**Clostridioides difficile rnfG Ion-translocating oxidoreductase complex subunit G**

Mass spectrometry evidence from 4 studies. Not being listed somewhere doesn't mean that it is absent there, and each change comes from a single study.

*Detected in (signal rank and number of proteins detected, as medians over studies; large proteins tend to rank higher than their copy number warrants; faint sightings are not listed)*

* cultured cells (Clostridioides difficile with Agathobacter rectalis) — #500 of 1700 (1 study)
* cultured cells — #730 of 1600 (3 studies, 410 to 850)

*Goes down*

* co-culture with Bifidobacterium longum (separated by transwell membrane, 10 h) vs monoculture [Clostridioides difficile ATCC 9689 cells grown in RCM medium in a transwell bottom chamber]: 1.6-fold (n=4)